Bos taurus U8 snoRNA-decapping enzyme (NUDT16)

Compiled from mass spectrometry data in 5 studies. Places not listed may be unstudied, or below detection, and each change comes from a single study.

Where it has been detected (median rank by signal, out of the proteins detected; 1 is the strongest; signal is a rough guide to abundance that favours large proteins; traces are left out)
embryo | rank 1100 of 1700 (1 study)
anterior pituitary | rank 1700 of 3800 (1 study)
4-6 cell embryo | rank 1100 of 1600 (1 study)
kidney | rank 2300 of 5200 (1 study)
arcuate nucleus | rank 2200 of 4300 (1 study)